Title: Large ribosomal subunit protein eL27A (rpl2701) in Schizosaccharomyces pombe

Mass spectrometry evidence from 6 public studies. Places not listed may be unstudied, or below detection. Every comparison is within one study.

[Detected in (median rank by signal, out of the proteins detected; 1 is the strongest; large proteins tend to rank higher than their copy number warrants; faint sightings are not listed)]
- cultured cells | no. 130 of 1800 (4 studies, 41 to 600)

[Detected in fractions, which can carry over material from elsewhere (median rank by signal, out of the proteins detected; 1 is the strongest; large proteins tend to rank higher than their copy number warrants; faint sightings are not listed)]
- cultured cells, culture medium | no. 440 of 2800 (1 study)

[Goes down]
- Schizosaccharomyces pombe whole-cell lysates; phosphate-free medium for 4 h vs before starvation: 1.4×
- Schizosaccharomyces pombe whole-cell lysates; phosphate-free medium for 8 h vs before starvation: 2.5×
- Schizosaccharomyces pombe whole-cell lysates; phosphate-free medium for 12 h vs before starvation: 3.3×
- Schizosaccharomyces pombe whole-cell lysates; phosphate-free medium for 24 h vs before starvation: 4.6×
- culture medium of Schizosaccharomyces pombe cells grown in defined synthetic medium for 12 h; phosphate starvation for 12 h vs phosphate-replete medium: 2× (n=3)